Human epithelial cell proteins captured by the hepatitis B virus PRE SL2.7 hairpin RNA, compared with beads alone

The hepatitis B virus post-transcriptional regulatory element (PRE) contains a hairpin, SL2.7, whose CNGGN-type pentaloop is needed for viral transcripts to be stabilized by TENT4 enzymes. TENT4A and TENT4B add 'mixed' poly(A) tails containing occasional non-adenosine residues, which slow deadenylation. Here a synthetic SL2.7 hairpin RNA was used as bait to pull proteins out of human epithelial cell lysate, and the captured proteins were compared with those bound by beads carrying no RNA.

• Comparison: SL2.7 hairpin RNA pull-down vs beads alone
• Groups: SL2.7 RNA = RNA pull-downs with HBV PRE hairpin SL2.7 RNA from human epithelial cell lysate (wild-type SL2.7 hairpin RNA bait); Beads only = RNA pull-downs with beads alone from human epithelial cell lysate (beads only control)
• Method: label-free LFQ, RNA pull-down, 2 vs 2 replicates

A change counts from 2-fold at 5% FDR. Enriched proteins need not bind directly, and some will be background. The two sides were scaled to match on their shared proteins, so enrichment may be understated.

Of 913 proteins tested, 3 were enriched.

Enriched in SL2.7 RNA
RO60 (RNA-binding protein RO60): 210x, 2/2 agree; GRSF1 (G-rich sequence factor 1): 140x, 2/2 agree; DHX36 (ATP-dependent DNA/RNA helicase DHX36): 58x, 2/2 agree.

All three enriched proteins are RNA-binding proteins: GRSF1 recognizes G-rich sequences, DHX36 is a helicase that unwinds G-quadruplexes, and RO60 binds structured or misfolded non-coding RNAs. Because the control is beads without RNA, this comparison cannot separate proteins that recognize the pentaloop from proteins that bind RNA more generally.